deltaCOP – Coatomer subunit delta, Drosophila melanogaster [Q7K7G0]

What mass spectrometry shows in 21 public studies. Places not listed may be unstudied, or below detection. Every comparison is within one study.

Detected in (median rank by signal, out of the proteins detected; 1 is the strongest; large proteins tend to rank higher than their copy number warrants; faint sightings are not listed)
S2 cells (Drosophila melanogaster with Cricket paralysis virus) — no. 180 of 1400 (1 study)
S2R+ cells — no. 320 of 4200 (1 study)
S2 cells — no. 190 of 1400 (1 study)
male accessory gland — no. 290 of 1500 (1 study)
prepupa — no. 670 of 6900 (1 study)
embryo — no. 460 of 1600 (1 study)
midgut — no. 530 of 1900 (2 studies, 490 to 570)
testis — no. 1000 of 5700 (1 study)
head — no. 1200 of 5300 (3 studies, 530 to 1200)
larva — no. 1200 of 5100 (2 studies, 1100 to 1400)
whole body — no. 1100 of 3100 (3 studies, 800 to 1500)
female reproductive tract — no. 840 of 1700 (1 study)
flight muscle — no. 1200 of 2200 (1 study)

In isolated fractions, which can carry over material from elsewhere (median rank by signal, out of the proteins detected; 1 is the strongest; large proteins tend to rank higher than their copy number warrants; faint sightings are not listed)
L2-4 cells, soluble nuclear extract — no. 210 of 3800 (1 study)
S2 cells, lipid droplets — no. 260 of 4100 (1 study)
L2-4 cells, chromatin — no. 250 of 3400 (1 study)
L2-4 cells, cytoplasm — no. 330 of 3300 (1 study)
L2-4 cells, membranes — no. 410 of 3900 (1 study)
embryo, nucleus — no. 510 of 3600 (1 study)
L2-4 cells, final pellet — no. 560 of 3300 (1 study)
Kc167 cells, nucleus — no. 850 of 3600 (1 study)

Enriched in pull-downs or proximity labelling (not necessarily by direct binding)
NeutrAvidin pull-downs of biotinylated proteins from fat body of Drosophila melanogaster larvae 0 h after wing imaginal disc ablation; cytosolic V5-TurboID vs lacZ without TurboID: 5.2-fold (n=3)
NeutrAvidin pull-downs of biotinylated proteins from fat body of non-ablated Drosophila melanogaster larvae, sampled at the 0 h time point; cytosolic V5-TurboID vs lacZ without TurboID: 8.9-fold (n=3)
streptavidin pull-downs from testes lysates of Drosophila expressing GFP nanobody-TurboID; Cmb:GFP with GFP nanobody-TurboID vs flies without Cmb:GFP: 2-fold (n=3)